Title: Homo sapiens Substance-P receptor (TACR1)

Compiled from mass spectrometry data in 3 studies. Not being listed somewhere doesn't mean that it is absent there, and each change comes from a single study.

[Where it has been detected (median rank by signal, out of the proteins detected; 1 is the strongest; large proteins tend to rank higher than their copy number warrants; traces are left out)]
• iPSC-derived neuronal cells  no. 5100 of 7600 (1 study)

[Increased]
• human neural stem cells differentiated in culture for 14 days vs human neural stem cells in culture; 14 days of differentiation (PBS) vs undifferentiated: 5.1× (n=3)

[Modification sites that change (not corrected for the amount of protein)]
• S347 phosphorylation (P25103): human U251 glioblastoma cells; 10 µM L41 (72 h) vs untreated: 2.1× higher (n=4)